Schizosaccharomyces pombe uso1 – Intracellular protein transport protein uso1 [Q09857]

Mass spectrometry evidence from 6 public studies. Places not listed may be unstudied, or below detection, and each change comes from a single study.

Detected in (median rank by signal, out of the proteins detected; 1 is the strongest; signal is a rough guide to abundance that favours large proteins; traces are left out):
- cultured cells — #1300 of 2400 (4 studies, 580 to 1500)

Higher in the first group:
- thiamine (6 h, slp1 repression) vs 0 h, in fission yeast p41-nmt1:slp1 cells grown in EMM: 1.5× (n=4)

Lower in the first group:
- phosphate-free medium for 24 h vs before starvation, in Schizosaccharomyces pombe whole-cell lysates: 1.4×

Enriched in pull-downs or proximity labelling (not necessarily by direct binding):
- Epe1-GFP pull-down vs untagged control, in anti-GFP pull-downs from Schizosaccharomyces pombe cells: 3.6× (n=3)